# Caenorhabditis elegans CELE_Y67H2A.7 (Peptidase M3A/M3B catalytic domain-containing protein) [Q95PY9]

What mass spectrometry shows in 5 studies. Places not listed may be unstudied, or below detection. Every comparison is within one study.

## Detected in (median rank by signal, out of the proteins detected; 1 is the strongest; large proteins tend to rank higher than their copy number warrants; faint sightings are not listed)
- young adult | #3100 of 5400 (1 study)
- whole organism | #2700 of 4300 (2 studies, 2400 to 3100)
- whole animal | #3900 of 6000 (1 study)

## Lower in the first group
- day 6 vs day 0, wild type [insoluble protein aggregates from Caenorhabditis elegans]: 2x (n=3)
- ufd-3 mutant vs wild type [whole Caenorhabditis elegans worms]: 3.6x (n=3)